# PRKD3 (Serine/threonine-protein kinase D3), Homo sapiens [O94806]

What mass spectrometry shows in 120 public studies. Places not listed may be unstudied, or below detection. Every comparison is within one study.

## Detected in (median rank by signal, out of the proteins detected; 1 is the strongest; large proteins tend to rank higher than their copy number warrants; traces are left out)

K029A cells  #510 of 6600 (1 study)
MNT-1 cells  #1100 of 5800 (2 studies, 1000 to 1200)
2-cell embryo  #1300 of 6100 (1 study)
MM.1S cells  #1700 of 5400 (6 studies, 780 to 2500)
D283 Med cells  #2500 of 9600 (1 study)
JJN-3 cells  #3300 of 8400 (1 study)
iPSC-derived neurons  #3600 of 7500 (2 studies, 3200 to 4000)
ovarian clear cell carcinoma cells  #3300 of 6100 (1 study)
A375R cells  #3200 of 5600 (1 study)
pancreatic cancer cells  #2700 of 4000 (1 study)
KM12C cells  #3600 of 6800 (1 study)
KM12SM cells  #3600 of 6700 (1 study)
NCI-H929 cells  #4100 of 8500 (1 study)
HEK293T cells  #3900 of 7800 (7 studies, 3000 to 6700)
THP-1 cells  #3500 of 6000 (1 study)
brain microvascular endothelial cells  #3700 of 6500 (2 studies, 2600 to 4800)
cultured breast cell line  #3900 of 6900 (1 study)
SW480 cells  #4100 of 7700 (4 studies, 2900 to 5800)
SW620 cells  #3900 of 6800 (1 study)
OPM-2 cells  #4200 of 8100 (1 study)
MEL202 R625G-DEG cells  #4200 of 7900 (1 study)
LP-1 cells  #4300 of 8100 (1 study)
KBM-7 cells  #4200 of 7500 (1 study)
colorectal cancer organoids  #3900 of 6400 (1 study)
KG-1a cells  #3800 of 6000 (1 study)
aortic endothelial cells  #4700 of 8600 (1 study)
SH-SY5Y cells  #4700 of 8400 (7 studies, 4100 to 6000)
MelJuSo cells  #4200 of 6700 (1 study)
HEK293 cells  #4700 of 8100 (9 studies, middle half 4100 to 5300)
iPSC-derived cardiomyocytes  #4800 of 8600 (2 studies, 3800 to 5900)
LM2 cells  #4500 of 7400 (1 study)
Ramos cells  #4300 of 6600 (3 studies, 3100 to 4400)
skin tumor  #4300 of 6500 (1 study)
HUVEC  #4900 of 8500 (1 study)
induced pluripotent stem cells  #4700 of 7800 (5 studies, 3400 to 4900)
SK-N-BE(2) cells  #4100 of 6000 (1 study)
endothelial colony forming cells  #4900 of 8300 (1 study)
lung endothelial cells  #5000 of 8500 (1 study)
Huh7 cells  #5100 of 9000 (2 studies, 4600 to 5600)
brain endothelial cells  #5000 of 8500 (1 study)
cardiac endothelial cells  #5000 of 8400 (1 study)
mobilized peripheral blood CD34+ cells  #5000 of 8300 (1 study)
A375 cells  #5000 of 8000 (3 studies, 2800 to 5300)
BT-474 cells  #5000 of 8000 (2 studies, 4200 to 5700)
GSC456 glioblastoma stem cells  #4700 of 7000 (1 study)
PC-3 cells  #5400 of 9000 (1 study)
kidney endothelial cells  #5300 of 8500 (1 study)
HMC3 cells  #5200 of 8200 (1 study)
293T cells  #5100 of 7600 (1 study)
KYSE-270 cells  #5300 of 8300 (1 study)
liver endothelial cells  #5400 of 8400 (1 study)
U2OS cells  #5500 of 8700 (3 studies, 2900 to 6700)
293T cells (Homo sapiens with Severe acute respiratory syndrome coronavirus 2)  #5200 of 7600 (1 study)
NB1 cells  #5500 of 8300 (2 studies, 4100 to 6800)
blood outgrowth endothelial cells  #5500 of 8300 (1 study)
lymphoma cell lines  #5800 of 9100 (1 study)
lentoid bodies  #5700 of 8700 (1 study)
COR-L24 cells  #5800 of 8500 (1 study)
SK-MEL-28 cells  #6600 of 11000 (1 study)
NCI-H660 cells  #6400 of 9500 (1 study)
1321N1 cells  #6900 of 11000 (1 study)
prostate cancer cells  #6600 of 9600 (1 study)
MDA-MB-468 cells  #7200 of 11000 (1 study)

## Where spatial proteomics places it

cytosol  NCI-H1568 cells, NCI-H1975 cells, NCI-H2009 cells
cytosol, including cytoskeleton  NCI-H322 cells, U251 cells

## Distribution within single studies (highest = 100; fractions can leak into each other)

skin cancer cell lines 100, soft tissue cancer cell lines 79, pleura cancer cell lines 67, bone cancer cell lines 64, down to esophagus cancer cell lines 39
HCC1569 cells 100, HCC1187 cells 92, BT-549 cells 86, HCC70 cells 77, down to MCF7 cells 35
MDA-MB-157 cells 100, SUM149PT cells 75, CAL-51 cells 56, HCC38 cells 47, down to MCF7 cells 27
HCC1599 cells 100, MDA-MB-468 cells 75, BT-549 cells 63, MDA-MB-231 cells 56, down to MDA-MB-453 cells 22
G-361 cells 100, SK-MEL-1 cells 83, SK-MEL-3 cells 40, SH-4 cells 30, down to A375 cells 23

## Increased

osteogenic induction for 14 days vs growth medium (day 0), control shRNA cells — human ASC/TERT1 adipose-derived mesenchymal stem cells carrying a control shRNA vector — 1.9-fold (n=3)
Sendai virus (8 h) vs uninfected — human fibroblast cells — 1.4-fold (n=2)
PSTK knockout vs wild type — human HT-1080 cells — 2.9-fold (n=5)
PSTK knockout vs wild type, both treated with BSO — human HT-1080 cells — 1.7-fold (n=5)
day 3 vs day 0 of doxycycline-induced NGN3 differentiation — human NGN3-inducible iPSC-derived neurons (NGN3m line) differentiated in culture — 1.6-fold (n=3)
day 5 vs day 0 of doxycycline-induced NGN3 differentiation — human NGN3-inducible iPSC-derived neurons (NGN3m line) differentiated in culture — 2.2-fold (n=3)
DOT1L inhibitor plus EZH2 inhibitor vs DMSO — human OCI-Ly8 diffuse large B cell lymphoma cells — 1.5-fold (n=4)
day 3 vs day 0 of neuronal induction, 2D culture — human ReNcell neural stem cells differentiated into neurons — 1.3-fold (n=2)
day 8 vs day 0 of neuronal induction, 2D culture — human ReNcell neural stem cells differentiated into neurons — 1.3-fold (n=2)
day 8 vs day 0 of neuronal induction, 3D culture — human ReNcell neural stem cells differentiated into neurons — 1.3-fold (n=2)
10 µM TBBPA vs DMSO (8 days) — in vitro differentiated human SGBS adipocytes — 1.9-fold (n=4)
10 µM TBBPS vs DMSO (8 days) — in vitro differentiated human SGBS adipocytes — 1.8-fold (n=4)
retinoic acid then retinoic acid plus TPA in 10% FBS for 6 days vs undifferentiated — human SH-SY5Y neuroblastoma cells — 2.2-fold (n=3)
retinoic acid then retinoic acid plus TPA in 3% FBS for 6 days vs undifferentiated — human SH-SY5Y neuroblastoma cells — 2.1-fold (n=3)
MVA infection (12 h) vs mock-infected (12 h) — PMA-differentiated human THP-1 macrophages — 1.6-fold (n=2)
MVA infection with cytosine arabinoside (12 h) vs mock-infected (12 h) — PMA-differentiated human THP-1 macrophages — 1.6-fold (n=2)

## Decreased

riboflavin-deficient vs 1 µM riboflavin medium, 144 h — human A375 melanoma cells — 1.8-fold (n=5)
CR-1-31-B (10 nM, 36 h) vs DMSO — human A375 melanoma cells — 1.5-fold (n=4)
CR-1-31-B (10 nM, 36 h) vs DMSO — BRAF-inhibitor-resistant human A375R melanoma cells selected with PLX4032 — 1.7-fold (n=4)
EBV infection (2 days) vs uninfected — primary B cells isolated from human peripheral blood and cultured — 1.5-fold (n=3)
EBV infection (4 days) vs uninfected — primary B cells isolated from human peripheral blood and cultured — 2.1-fold (n=3)
EBV infection (7 days) vs uninfected — primary B cells isolated from human peripheral blood and cultured — 2.3-fold (n=3)
EBV infection (14 days) vs uninfected — primary B cells isolated from human peripheral blood and cultured — 2.3-fold (n=3)
EBV infection (28 days) vs uninfected — primary B cells isolated from human peripheral blood and cultured — 2.4-fold (n=3)
triple-negative breast tumor vs matched adjacent non-tumor tissue — surgically resected breast tissue from patients with triple-negative breast cancer — 2.1-fold (n=9)
embryoid body differentiation vs undifferentiated stem cells — embryoid bodies differentiated from human HS980 embryonic stem cells vs human HS980 embryonic stem cells — 1.3-fold (n=3)
gefitinib-resistant HCC827/GR vs parental HCC827 — human HCC827 lung adenocarcinoma cells — 1.8-fold (n=3)
DMAG-17 (3 days) vs untreated — proliferative early-passage human IMR90 lung fibroblasts — 2.3-fold (n=3)
Ngn2-induced neurons (18 days) vs hiPSCs — human hiPSC-derived Ngn2-induced neurons vs human hiPSCs — 4.2-fold (n=2)
day 7 of neuronal induction vs undifferentiated iPSCs — human iPSC-derived cells carrying doxycycline-inducible NGN2, cultured feeder-free — 2.3-fold (n=3)
day 14 of neuronal induction vs undifferentiated iPSCs — human iPSC-derived cells carrying doxycycline-inducible NGN2, cultured feeder-free — 2.5-fold (n=3)
day 17 of differentiation vs day 0 — human induced pluripotent stem cells differentiated into keratinocytes in culture — 1.7-fold (n=5)
day 7 of neuronal differentiation vs undifferentiated iPSCs — human KOLF2.1J iPSCs differentiated into neurons in culture — 1.7-fold (n=5)
day 10 of neuronal differentiation vs undifferentiated iPSCs — human KOLF2.1J iPSCs differentiated into neurons in culture — 2.7-fold (n=5)
day 14 of neuronal differentiation vs undifferentiated iPSCs — human KOLF2.1J iPSCs differentiated into neurons in culture — 3.8-fold (n=5)
day 21 of neuronal differentiation vs undifferentiated iPSCs — human KOLF2.1J iPSCs differentiated into neurons in culture — 3.4-fold (n=5)
day 28 of neuronal differentiation vs undifferentiated iPSCs — human KOLF2.1J iPSCs differentiated into neurons in culture — 3.7-fold (n=5)
day 17 of differentiation vs day 0 iPSCs — human Ff-I01 iPSCs differentiated into hepatocyte-like cells in 2D culture — 2.6-fold (n=2)
chronic BRAF-inhibitor resistant vs parental, both DMSO-treated — human K029A melanoma cells — 6.4-fold (n=3)
long-term estrogen-deprived (LTED) vs parental, both serum-starved and unstimulated — human MCF7 breast cancer cells — quantified only in parental 0 min (n=3)
long-term estrogen-deprived (LTED) cells in their own estrogen-free medium vs parental cells in normal medium — human MCF7 breast cancer cells — quantified only in parental (n=3)
tamoxifen-resistant (TAMR) cells with 4-hydroxytamoxifen vs parental cells in normal medium — human MCF7 breast cancer cells — 1.6-fold (n=3)
palbociclib (7 days) vs DMSO, in serum-containing medium — human MDA-MB-231 breast cancer cells — 1.4-fold (n=2)
palbociclib (7 days) vs DMSO, serum-free medium for the last 24 h — human MDA-MB-231 breast cancer cells — 1.4-fold (n=3)
differentiation for 10 days vs undifferentiated, wild type — human SH-SY5Y neuroblastoma cells — 1.9-fold (n=3)
temozolomide for 6 days vs untreated — human U251 glioblastoma cells under continuous temozolomide treatment — 2.4-fold (n=5)
reconditioning with whole blood vs decellularized — tissue-engineered human veins — 1.8-fold (n=15)

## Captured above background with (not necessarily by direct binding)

RPAP3 BioID vs EGFP BioID, with FBS — streptavidin pull-downs of BioID-labelled proteins from human Flp-In T-REx 293 cells — quantified only in RPAP3 FBS (n=3)
UXT BioID vs EGFP BioID, with FBS — streptavidin pull-downs of BioID-labelled proteins from human Flp-In T-REx 293 cells — quantified only in UXT FBS (n=3)
UXT BioID vs EGFP BioID, starvation — streptavidin pull-downs of BioID-labelled proteins from human Flp-In T-REx 293 cells — quantified only in UXT starved (n=3)
GFP-NRBP1 pull-down vs wild-type cells (no GFP), untreated — anti-GFP pull-downs from human HEK293 cells — 2-fold (n=5, technical repeats)

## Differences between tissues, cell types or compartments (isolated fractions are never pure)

nucleus vs cytosol, resting cells — Homo sapiens CD4+ T cells — 3.6-fold lower (n=3)
membrane/organelle fraction vs cytosol, resting cells — Homo sapiens CD4+ T cells — 3.3-fold lower (n=3)

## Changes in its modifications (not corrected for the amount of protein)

S13 phosphorylation (O94806): 30 min anti-IgM stimulation vs unstimulated, both with DMSO solvent — human BL-2 Burkitt lymphoma cells — 1.6-fold higher (n=2)
S13 phosphorylation (O94806): 10% serum (10 min) vs untreated — human ML-1 cells — 12-fold higher (n=4)
S213 phosphorylation (O94806): 10% serum (10 min) vs untreated — human HaCaT cells — 1.5-fold higher (n=4)
S213 phosphorylation (O94806): 10% serum (10 min) vs untreated — human MIA PaCa-2 cells — 1.5-fold higher (n=4)
S213 phosphorylation (O94806): okadaic acid vs untreated — human retinal pigment epithelial cells — 1.6-fold higher (n=3)
S213 phosphorylation (O94806): DYRK1B-SFB overexpression (doxycycline, 36 h) vs DYRK1B control line — human RPE1 epithelial cells — 1.4-fold lower (n=2)
S213 phosphorylation (O94806): LB-100 (4 µM, 12 h) vs untreated — human SW-480 colorectal adenocarcinoma cells — 6.5-fold higher (n=4)
S216 phosphorylation (O94806): 30 min anti-IgM stimulation vs unstimulated, both with DMSO solvent — human BL-2 Burkitt lymphoma cells — 1.5-fold higher (n=2)
S216 phosphorylation (O94806): 10% serum (10 min) vs untreated — human BT-474 cells — 1.8-fold higher (n=4)
S216 phosphorylation (O94806): 10% serum (10 min) vs untreated — human cardiac myocytes (HCM) in culture — 4.1-fold higher (n=4)
S216 phosphorylation (O94806): 10% serum (10 min) vs untreated — human DLD-1 cells — 2.7-fold higher (n=4)
S216 phosphorylation (O94806): 10% serum (10 min) vs untreated — human HaCaT cells — 3.1-fold higher (n=4)
S216 phosphorylation (O94806): 10% serum (10 min) vs untreated — human MIA PaCa-2 cells — 1.5-fold higher (n=4)
S216 phosphorylation (O94806): 10% serum (10 min) vs untreated — human ML-1 cells — 3.6-fold higher (n=4)
S252 phosphorylation (O94806): 30 min anti-IgM stimulation vs unstimulated, both with DMSO solvent — human BL-2 Burkitt lymphoma cells — 2.1-fold higher (n=2)
S252 phosphorylation (O94806): 10% serum (10 min) vs untreated — human cardiac myocytes (HCM) in culture — 12-fold higher (n=4)
S252 phosphorylation (O94806): vvDD-IL2 vaccinia virus infection vs mock — human PANC-1 pancreatic carcinoma cells — 2-fold higher (n=4)
S27 phosphorylation (O94806): 10% serum (10 min) vs untreated — human cardiac myocytes (HCM) in culture — 1.8-fold lower (n=4)
S27 phosphorylation (O94806): 10% serum (10 min) vs untreated — human HaCaT cells — 24-fold lower (n=4)
S27 phosphorylation (O94806): MRTX1257 (72 h) vs DMSO — human SW837 colorectal cancer cells — 1.5-fold higher (n=4)
S31 phosphorylation (O94806): 10% serum (10 min) vs untreated — human BT-474 cells — 210-fold lower (n=4)
S31 phosphorylation (O94806): 10% serum (10 min) vs untreated — human cardiac myocytes (HCM) in culture — 140-fold lower (n=4)
S31 phosphorylation (O94806): 10% serum (10 min) vs untreated — human DLD-1 cells — 150-fold lower (n=4)
S31 phosphorylation (O94806): 10% serum (10 min) vs untreated — human ML-1 cells — 8.2-fold lower (n=4)
S41 phosphorylation (O94806): 10% serum (10 min) vs untreated — human ML-1 cells — 1.5-fold lower (n=4)
S41 phosphorylation (O94806): cisplatin for 24 h vs untreated, V5 control cells — human OVCAR5 ovarian cancer cells — 2.7-fold higher (n=4)
S41 phosphorylation (O94806): vvDD-IL2 vaccinia virus infection vs mock — human PANC-1 pancreatic carcinoma cells — 1.3-fold lower (n=4)
S41 phosphorylation (O94806): 10 µM ALGERNON (72 h) vs untreated — human U251 glioblastoma cells — 1.5-fold lower (n=4)
S44 phosphorylation (O94806): 10% serum (10 min) vs untreated — human cardiac myocytes (HCM) in culture — 2.6-fold higher (n=4)
S44 phosphorylation (O94806): cisplatin for 24 h vs untreated, V5 control cells — human OVCAR5 ovarian cancer cells — 2.4-fold higher (n=4)
S44 phosphorylation (O94806): cisplatin for 24 h vs untreated, V5-CT45 cells — human OVCAR5 ovarian cancer cells — 1.8-fold higher (n=4)
S539 phosphorylation (O94806): 10% serum (10 min) vs untreated — human cardiac myocytes (HCM) in culture — 6.2-fold higher (n=4)
S539 phosphorylation (O94806): 10% serum (10 min) vs untreated — human ML-1 cells — 6-fold higher (n=4)
S543 phosphorylation (O94806): 10% serum (10 min) vs untreated — human cardiac myocytes (HCM) in culture — 66-fold lower (n=4)
S6 phosphorylation (O94806): doxycycline-induced KRAS G12D vs vehicle — human iPSC-derived alveolar epithelial type 2 cells carrying doxycycline-inducible KRAS G12D — 1.5-fold lower (n=4)
S731 phosphorylation (O94806): 30 min anti-IgM stimulation vs unstimulated, both with DMSO solvent — human BL-2 Burkitt lymphoma cells — 1.6-fold higher (n=2)
S735 phosphorylation (O94806): 30 min anti-IgM stimulation vs unstimulated, both with DMSO solvent — human BL-2 Burkitt lymphoma cells — 1.5-fold higher (n=2)
S735 phosphorylation (O94806): cisplatin for 24 h vs untreated, V5 control cells — human OVCAR5 ovarian cancer cells — 2.4-fold lower (n=4)
S735 phosphorylation (O94806): cisplatin for 24 h vs untreated, V5-CT45 cells — human OVCAR5 ovarian cancer cells — 2.7-fold lower (n=4)
S735 phosphorylation (O94806): 4 days vs 0 min of differentiation — human pluripotent stem cells differentiating into cerebral organoids — 2.9-fold higher (n=4)
S735 phosphorylation (O94806): 8 days vs 0 min of differentiation — human pluripotent stem cells differentiating into cerebral organoids — 1.7-fold higher (n=4)
T535 phosphorylation (O94806): 30 min anti-IgM stimulation vs unstimulated, both with DMSO solvent — human BL-2 Burkitt lymphoma cells — 1.4-fold higher (n=2)
T535 phosphorylation (O94806): 10% serum (10 min) vs untreated — human cardiac myocytes (HCM) in culture — 1.8-fold higher (n=4)
T535 phosphorylation (O94806): 10% serum (10 min) vs untreated — human DLD-1 cells — 1.8-fold higher (n=4)
T535 phosphorylation (O94806): 10% serum (10 min) vs untreated — human ML-1 cells — 4.5-fold higher (n=4)